Saccharomyces cerevisiae YEL1 (Guanine-nucleotide exchange factor YEL1)

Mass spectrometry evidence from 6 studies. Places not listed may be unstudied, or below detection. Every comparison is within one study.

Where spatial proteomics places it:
• cytosol — yeast cells

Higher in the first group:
• 37 °C vs 23 °C in wild type, in mitochondria isolated from Saccharomyces cerevisiae YPH499 cells: quantified only in WT 37 °C (n=4)

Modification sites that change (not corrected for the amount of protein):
• S26 phosphorylation (P34225): 8 days of starvation vs exponential growth, both untreated, in Saccharomyces cerevisiae cells grown in SD medium: 6.4x lower (n=3)
• S26 phosphorylation (P34225): heat shock vs exponential growth, both untreated, in Saccharomyces cerevisiae cells grown in SD medium: 2.2x lower (n=3)
• S26 phosphorylation (P34225): starvation vs exponential growth, in Saccharomyces cerevisiae BY4741 cells: quantified only in Exponential (n=2)
• S283 phosphorylation (P34225): rapamycin for 1 h vs untreated, in npr1 deletion cells, in Saccharomyces cerevisiae cells grown in synthetic dextrose complete medium: 2.3x lower (n=3)
• S283 phosphorylation (P34225): nitrogen starvation vs exponential growth, wild type, in Saccharomyces cerevisiae wild-type cells grown in synthetic dextrose complete medium: 2.7x lower (n=6)
• S284 phosphorylation (P34225): rapamycin for 1 h vs untreated, in npr1 deletion cells, in Saccharomyces cerevisiae cells grown in synthetic dextrose complete medium: 1.8x lower (n=3)
• S284 phosphorylation (P34225): nitrogen starvation vs exponential growth, wild type, in Saccharomyces cerevisiae wild-type cells grown in synthetic dextrose complete medium: 2x lower (n=6)
• S293 phosphorylation (P34225): nitrogen starvation vs exponential growth, wild type, in Saccharomyces cerevisiae wild-type cells grown in synthetic dextrose complete medium: 1.5x lower (n=6)
• S297 phosphorylation (P34225): nitrogen starvation vs exponential growth, wild type, in Saccharomyces cerevisiae wild-type cells grown in synthetic dextrose complete medium: 2.6x lower (n=6)
• S313 phosphorylation (P34225): nitrogen starvation vs exponential growth, wild type, in Saccharomyces cerevisiae wild-type cells grown in synthetic dextrose complete medium: 3.4x lower (n=6)
• S417 phosphorylation (P34225): nitrogen starvation vs exponential growth, wild type, in Saccharomyces cerevisiae wild-type cells grown in synthetic dextrose complete medium: 2.1x lower (n=6)
• S417 phosphorylation (P34225): starvation vs exponential growth, in Saccharomyces cerevisiae BY4741 cells: 2.5x lower (n=2)
• T290 and/or S293 phosphorylation (P34225): starvation vs exponential growth, in Saccharomyces cerevisiae BY4741 cells: 6.8x lower (n=2)
• T50 phosphorylation (P34225): nitrogen starvation vs exponential growth, wild type, in Saccharomyces cerevisiae wild-type cells grown in synthetic dextrose complete medium: 1.6x lower (n=6)
• T50 phosphorylation (P34225): starvation vs exponential growth, in Saccharomyces cerevisiae BY4741 cells: 3.9x lower (n=2)